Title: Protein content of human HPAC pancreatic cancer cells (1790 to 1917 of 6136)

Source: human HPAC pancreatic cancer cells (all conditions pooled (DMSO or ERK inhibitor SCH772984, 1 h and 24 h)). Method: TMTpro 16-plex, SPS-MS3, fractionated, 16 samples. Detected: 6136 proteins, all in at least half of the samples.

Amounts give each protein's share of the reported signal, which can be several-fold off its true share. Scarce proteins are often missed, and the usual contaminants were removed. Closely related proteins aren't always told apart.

{"Rank": 1790, "Symbol": "SDF4", "Protein name": "45 kDa calcium-binding protein", "Amount (ppm)": 81}
{"Rank": 1791, "Symbol": "PLEKHA5", "Protein name": "Pleckstrin homology domain-containing family A member 5", "Amount (ppm)": 81}
{"Rank": 1792, "Symbol": "MYG1", "Protein name": "MYG1 exonuclease", "Amount (ppm)": 81}
{"Rank": 1793, "Symbol": "CYP51A1", "Protein name": "Lanosterol 14-alpha demethylase", "Amount (ppm)": 81}
{"Rank": 1794, "Symbol": "NELFB", "Protein name": "Negative elongation factor B", "Amount (ppm)": 81}
{"Rank": 1795, "Symbol": "POLR1G", "Protein name": "DNA-directed RNA polymerase I subunit RPA34", "Amount (ppm)": 80}
{"Rank": 1796, "Symbol": "LAMC1", "Protein name": "Laminin subunit gamma-1", "Amount (ppm)": 80}
{"Rank": 1797, "Symbol": "DDX20", "Protein name": "Probable ATP-dependent RNA helicase DDX20", "Amount (ppm)": 80}
{"Rank": 1798, "Symbol": "ABHD10", "Protein name": "Palmitoyl-protein thioesterase ABHD10, mitochondrial", "Amount (ppm)": 80}
{"Rank": 1799, "Symbol": "AAMP", "Protein name": "Angio-associated migratory cell protein", "Amount (ppm)": 80}
{"Rank": 1800, "Symbol": "HTATIP2", "Protein name": "Protein HTATIP2", "Amount (ppm)": 80}
{"Rank": 1801, "Symbol": "IGF2BP2", "Protein name": "Insulin-like growth factor 2 mRNA-binding protein 2", "Amount (ppm)": 80}
{"Rank": 1802, "Symbol": "TBCB", "Protein name": "Tubulin-folding cofactor B", "Amount (ppm)": 80}
{"Rank": 1803, "Symbol": "ERLIN1", "Protein name": "Erlin-1", "Amount (ppm)": 80}
{"Rank": 1804, "Symbol": "MAN2B1", "Protein name": "Lysosomal alpha-mannosidase", "Amount (ppm)": 80}
{"Rank": 1805, "Symbol": "CPSF3", "Protein name": "Cleavage and polyadenylation specificity factor subunit 3", "Amount (ppm)": 80}
{"Rank": 1806, "Symbol": "EXOC2", "Protein name": "Exocyst complex component 2", "Amount (ppm)": 80}
{"Rank": 1807, "Symbol": "NOC4L", "Protein name": "Nucleolar complex protein 4 homolog", "Amount (ppm)": 80}
{"Rank": 1808, "Symbol": "CLTA", "Protein name": "Clathrin light chain A", "Amount (ppm)": 80}
{"Rank": 1809, "Symbol": "TRA2B", "Protein name": "Transformer-2 protein homolog beta", "Amount (ppm)": 80}
{"Rank": 1810, "Symbol": "PURA", "Protein name": "Transcriptional activator protein Pur-alpha", "Amount (ppm)": 80}
{"Rank": 1811, "Symbol": "HELLS", "Protein name": "Lymphoid-specific helicase", "Amount (ppm)": 79}
{"Rank": 1812, "Symbol": "UBE4B", "Protein name": "Ubiquitin conjugation factor E4 B", "Amount (ppm)": 79}
{"Rank": 1813, "Symbol": "LRPAP1", "Protein name": "Alpha-2-macroglobulin receptor-associated protein", "Amount (ppm)": 79}
{"Rank": 1814, "Symbol": "MRPS10", "Protein name": "Small ribosomal subunit protein uS10m", "Amount (ppm)": 79}
{"Rank": 1815, "Symbol": "RFC3", "Protein name": "Replication factor C subunit 3", "Amount (ppm)": 79}
{"Rank": 1816, "Symbol": "APOBEC3C", "Protein name": "DNA dC->dU-editing enzyme APOBEC-3C", "Amount (ppm)": 79}
{"Rank": 1817, "Symbol": "ARID1A", "Protein name": "AT-rich interactive domain-containing protein 1A", "Amount (ppm)": 79}
{"Rank": 1818, "Symbol": "VPS4B", "Protein name": "Vacuolar protein sorting-associated protein 4B", "Amount (ppm)": 79}
{"Rank": 1819, "Symbol": "VPS13C", "Protein name": "Intermembrane lipid transfer protein VPS13C", "Amount (ppm)": 79}
{"Rank": 1820, "Symbol": "SRSF5", "Protein name": "Serine/arginine-rich splicing factor 5", "Amount (ppm)": 79}
{"Rank": 1821, "Symbol": "GGCT", "Protein name": "Gamma-glutamylcyclotransferase", "Amount (ppm)": 79}
{"Rank": 1822, "Symbol": "INTS1", "Protein name": "Integrator complex subunit 1", "Amount (ppm)": 79}
{"Rank": 1823, "Symbol": "SAFB2", "Protein name": "Scaffold attachment factor B2", "Amount (ppm)": 79}
{"Rank": 1824, "Symbol": "POLR2I", "Protein name": "DNA-directed RNA polymerase II subunit RPB9", "Amount (ppm)": 79}
{"Rank": 1825, "Symbol": "TCF20", "Protein name": "Transcription factor 20", "Amount (ppm)": 79}
{"Rank": 1826, "Symbol": "MOV10", "Protein name": "Helicase MOV-10", "Amount (ppm)": 79}
{"Rank": 1827, "Symbol": "MRPL21", "Protein name": "Large ribosomal subunit protein bL21m", "Amount (ppm)": 79}
{"Rank": 1828, "Symbol": "ARHGAP35", "Protein name": "Rho GTPase-activating protein 35", "Amount (ppm)": 79}
{"Rank": 1829, "Symbol": "BLMH", "Protein name": "Bleomycin hydrolase", "Amount (ppm)": 79}
{"Rank": 1830, "Symbol": "FAM114A1", "Protein name": "Protein NOXP20", "Amount (ppm)": 79}
{"Rank": 1831, "Symbol": "DDX27", "Protein name": "Probable ATP-dependent RNA helicase DDX27", "Amount (ppm)": 79}
{"Rank": 1832, "Symbol": "RPS6KA4", "Protein name": "Ribosomal protein S6 kinase alpha-4", "Amount (ppm)": 79}
{"Rank": 1833, "Symbol": "NIPSNAP3A", "Protein name": "Protein NipSnap homolog 3A", "Amount (ppm)": 79}
{"Rank": 1834, "Symbol": "METTL3", "Protein name": "N(6)-adenosine-methyltransferase catalytic subunit METTL3", "Amount (ppm)": 79}
{"Rank": 1835, "Symbol": "GAPVD1", "Protein name": "GTPase-activating protein and VPS9 domain-containing protein 1", "Amount (ppm)": 78}
{"Rank": 1836, "Symbol": "GPC1", "Protein name": "Glypican-1", "Amount (ppm)": 78}
{"Rank": 1837, "Symbol": "YARS2", "Protein name": "Tyrosine--tRNA ligase, mitochondrial", "Amount (ppm)": 78}
{"Rank": 1838, "Symbol": "IKBKG", "Protein name": "NF-kappa-B essential modulator", "Amount (ppm)": 78}
{"Rank": 1839, "Symbol": "SCD", "Protein name": "Stearoyl-CoA desaturase", "Amount (ppm)": 78}
{"Rank": 1840, "Symbol": "WBP11", "Protein name": "WW domain-binding protein 11", "Amount (ppm)": 78}
{"Rank": 1841, "Symbol": "SSR1", "Protein name": "Translocon-associated protein subunit alpha", "Amount (ppm)": 78}
{"Rank": 1842, "Symbol": "HEATR5B", "Protein name": "HEAT repeat-containing protein 5B", "Amount (ppm)": 78}
{"Rank": 1843, "Symbol": "RAPH1", "Protein name": "Ras-associated and pleckstrin homology domains-containing protein 1", "Amount (ppm)": 78}
{"Rank": 1844, "Symbol": "CDKN2AIP", "Protein name": "CDKN2A-interacting protein", "Amount (ppm)": 78}
{"Rank": 1845, "Symbol": "CYFIP2", "Protein name": "Cytoplasmic FMR1-interacting protein 2", "Amount (ppm)": 78}
{"Rank": 1846, "Symbol": "PFAS", "Protein name": "Phosphoribosylformylglycinamidine synthase", "Amount (ppm)": 78}
{"Rank": 1847, "Symbol": "SKIC3", "Protein name": "Superkiller complex protein 3", "Amount (ppm)": 78}
{"Rank": 1848, "Symbol": "FASTKD2", "Protein name": "FAST kinase domain-containing protein 2, mitochondrial", "Amount (ppm)": 78}
{"Rank": 1849, "Symbol": "CEACAM5", "Protein name": "Cell adhesion molecule CEACAM5", "Amount (ppm)": 78}
{"Rank": 1850, "Symbol": "MAN2A1", "Protein name": "Alpha-mannosidase 2", "Amount (ppm)": 78}
{"Rank": 1851, "Symbol": "RBM10", "Protein name": "RNA-binding protein 10", "Amount (ppm)": 78}
{"Rank": 1852, "Symbol": "ARMC10", "Protein name": "Armadillo repeat-containing protein 10", "Amount (ppm)": 78}
{"Rank": 1853, "Symbol": "BOP1", "Protein name": "Ribosome biogenesis protein BOP1", "Amount (ppm)": 78}
{"Rank": 1854, "Symbol": "TSR1", "Protein name": "Pre-rRNA-processing protein TSR1 homolog", "Amount (ppm)": 78}
{"Rank": 1855, "Symbol": "TRRAP", "Protein name": "Transformation/transcription domain-associated protein", "Amount (ppm)": 77}
{"Rank": 1856, "Symbol": "DLG1", "Protein name": "Disks large homolog 1", "Amount (ppm)": 77}
{"Rank": 1857, "Symbol": "EWSR1", "Protein name": "RNA-binding protein EWS", "Amount (ppm)": 77}
{"Rank": 1858, "Symbol": "PITPNA", "Protein name": "Phosphatidylinositol transfer protein alpha isoform", "Amount (ppm)": 77}
{"Rank": 1859, "Symbol": "ANO1", "Protein name": "Anoctamin-1", "Amount (ppm)": 77}
{"Rank": 1860, "Symbol": "ANKFY1", "Protein name": "Rabankyrin-5", "Amount (ppm)": 77}
{"Rank": 1861, "Symbol": "SFXN3", "Protein name": "Sideroflexin-3", "Amount (ppm)": 77}
{"Rank": 1862, "Symbol": "MRPS5", "Protein name": "Small ribosomal subunit protein uS5m", "Amount (ppm)": 77}
{"Rank": 1863, "Symbol": "EIF2B3", "Protein name": "Translation initiation factor eIF2B subunit gamma", "Amount (ppm)": 77}
{"Rank": 1864, "Symbol": "EPS8L1", "Protein name": "Epidermal growth factor receptor kinase substrate 8-like protein 1", "Amount (ppm)": 77}
{"Rank": 1865, "Symbol": "CSNK2A2", "Protein name": "Casein kinase II subunit alpha'", "Amount (ppm)": 77}
{"Rank": 1866, "Symbol": "PAFAH1B1", "Protein name": "Platelet-activating factor acetylhydrolase IB subunit beta", "Amount (ppm)": 77}
{"Rank": 1867, "Symbol": "PFDN2", "Protein name": "Prefoldin subunit 2", "Amount (ppm)": 77}
{"Rank": 1868, "Symbol": "FERMT2", "Protein name": "Fermitin family homolog 2", "Amount (ppm)": 77}
{"Rank": 1869, "Symbol": "ZNFX1", "Protein name": "NFX1-type zinc finger-containing protein 1", "Amount (ppm)": 77}
{"Rank": 1870, "Symbol": "SRSF4", "Protein name": "Serine/arginine-rich splicing factor 4", "Amount (ppm)": 77}
{"Rank": 1871, "Symbol": "SMG1", "Protein name": "Serine/threonine-protein kinase SMG1", "Amount (ppm)": 77}
{"Rank": 1872, "Symbol": "VBP1", "Protein name": "Prefoldin subunit 3", "Amount (ppm)": 77}
{"Rank": 1873, "Symbol": "CISD2", "Protein name": "CDGSH iron-sulfur domain-containing protein 2", "Amount (ppm)": 77}
{"Rank": 1874, "Symbol": "LNPEP", "Protein name": "Leucyl-cystinyl aminopeptidase", "Amount (ppm)": 77}
{"Rank": 1875, "Symbol": "CUL2", "Protein name": "Cullin-2", "Amount (ppm)": 77}
{"Rank": 1876, "Symbol": "ADISSP", "Protein name": "Adipose-secreted signaling protein", "Amount (ppm)": 77}
{"Rank": 1877, "Symbol": "DCUN1D1", "Protein name": "DCN1-like protein 1", "Amount (ppm)": 77}
{"Rank": 1878, "Symbol": "SLC12A7", "Protein name": "Solute carrier family 12 member 7", "Amount (ppm)": 77}
{"Rank": 1879, "Symbol": "ANKRD50", "Protein name": "Ankyrin repeat domain-containing protein 50", "Amount (ppm)": 77}
{"Rank": 1880, "Symbol": "OGFR", "Protein name": "Opioid growth factor receptor", "Amount (ppm)": 77}
{"Rank": 1881, "Symbol": "RAPGEF3", "Protein name": "Rap guanine nucleotide exchange factor 3", "Amount (ppm)": 77}
{"Rank": 1882, "Symbol": "MAP2K2", "Protein name": "Dual specificity mitogen-activated protein kinase kinase 2", "Amount (ppm)": 77}
{"Rank": 1883, "Symbol": "GTF2B", "Protein name": "Transcription initiation factor IIB", "Amount (ppm)": 77}
{"Rank": 1884, "Symbol": "YTHDC2", "Protein name": "3'-5' RNA helicase YTHDC2", "Amount (ppm)": 76}
{"Rank": 1885, "Symbol": "COPS6", "Protein name": "COP9 signalosome complex subunit 6", "Amount (ppm)": 76}
{"Rank": 1886, "Symbol": "SCAF11", "Protein name": "Protein SCAF11", "Amount (ppm)": 76}
{"Rank": 1887, "Symbol": "LLGL2", "Protein name": "LLGL scribble cell polarity complex component 2", "Amount (ppm)": 76}
{"Rank": 1888, "Symbol": "GTPBP1", "Protein name": "GTP-binding protein 1", "Amount (ppm)": 76}
{"Rank": 1889, "Symbol": "MEMO1", "Protein name": "Protein MEMO1", "Amount (ppm)": 76}
{"Rank": 1890, "Symbol": "HDHD5", "Protein name": "Haloacid dehalogenase-like hydrolase domain-containing 5", "Amount (ppm)": 76}
{"Rank": 1891, "Symbol": "ETFDH", "Protein name": "Electron transfer flavoprotein-ubiquinone oxidoreductase, mitochondrial", "Amount (ppm)": 76}
{"Rank": 1892, "Symbol": "TRMT5", "Protein name": "tRNA (guanine(37)-N(1))-methyltransferase", "Amount (ppm)": 76}
{"Rank": 1893, "Symbol": "MRPL39", "Protein name": "Large ribosomal subunit protein mL39", "Amount (ppm)": 76}
{"Rank": 1894, "Symbol": "XRCC1", "Protein name": "DNA repair protein XRCC1", "Amount (ppm)": 76}
{"Rank": 1895, "Symbol": "BYSL", "Protein name": "Bystin", "Amount (ppm)": 76}
{"Rank": 1896, "Symbol": "CTR9", "Protein name": "RNA polymerase-associated protein CTR9 homolog", "Amount (ppm)": 76}
{"Rank": 1897, "Symbol": "DYNC1LI2", "Protein name": "Cytoplasmic dynein 1 light intermediate chain 2", "Amount (ppm)": 76}
{"Rank": 1898, "Symbol": "PITPNB", "Protein name": "Phosphatidylinositol transfer protein beta isoform", "Amount (ppm)": 75}
{"Rank": 1899, "Symbol": "STAM", "Protein name": "Signal transducing adapter molecule 1", "Amount (ppm)": 75}
{"Rank": 1900, "Symbol": "AIMP2", "Protein name": "Aminoacyl tRNA synthase complex-interacting multifunctional protein 2", "Amount (ppm)": 75}
{"Rank": 1901, "Symbol": "EHHADH", "Protein name": "Peroxisomal bifunctional enzyme", "Amount (ppm)": 75}
{"Rank": 1902, "Symbol": "CYB5B", "Protein name": "Cytochrome b5 type B", "Amount (ppm)": 75}
{"Rank": 1903, "Symbol": "DCAF1", "Protein name": "DDB1- and CUL4-associated factor 1", "Amount (ppm)": 75}
{"Rank": 1904, "Symbol": "COG2", "Protein name": "Conserved oligomeric Golgi complex subunit 2", "Amount (ppm)": 75}
{"Rank": 1905, "Symbol": "RALGPS2", "Protein name": "Ras-specific guanine nucleotide-releasing factor RalGPS2", "Amount (ppm)": 75}
{"Rank": 1906, "Symbol": "DNAJB11", "Protein name": "DnaJ homolog subfamily B member 11", "Amount (ppm)": 75}
{"Rank": 1907, "Symbol": "SCAMP1", "Protein name": "Secretory carrier-associated membrane protein 1", "Amount (ppm)": 75}
{"Rank": 1908, "Symbol": "CLPTM1L", "Protein name": "Lipid scramblase CLPTM1L", "Amount (ppm)": 75}
{"Rank": 1909, "Symbol": "FKBP1A", "Protein name": "Peptidyl-prolyl cis-trans isomerase FKBP1A", "Amount (ppm)": 75}
{"Rank": 1910, "Symbol": "PLOD1", "Protein name": "Procollagen-lysine,2-oxoglutarate 5-dioxygenase 1", "Amount (ppm)": 75}
{"Rank": 1911, "Symbol": "ORC4", "Protein name": "Origin recognition complex subunit 4", "Amount (ppm)": 75}
{"Rank": 1912, "Symbol": "DHX29", "Protein name": "ATP-dependent RNA helicase DHX29", "Amount (ppm)": 75}
{"Rank": 1913, "Symbol": "ZW10", "Protein name": "Centromere/kinetochore protein zw10 homolog", "Amount (ppm)": 75}
{"Rank": 1914, "Symbol": "ATP5MG", "Protein name": "ATP synthase F(0) complex subunit g, mitochondrial", "Amount (ppm)": 74}
{"Rank": 1915, "Symbol": "SLC16A3", "Protein name": "Monocarboxylate transporter 4", "Amount (ppm)": 74}
{"Rank": 1916, "Symbol": "DCAF13", "Protein name": "DDB1- and CUL4-associated factor 13", "Amount (ppm)": 74}
{"Rank": 1917, "Symbol": "NFKB2", "Protein name": "Nuclear factor NF-kappa-B p100 subunit", "Amount (ppm)": 74}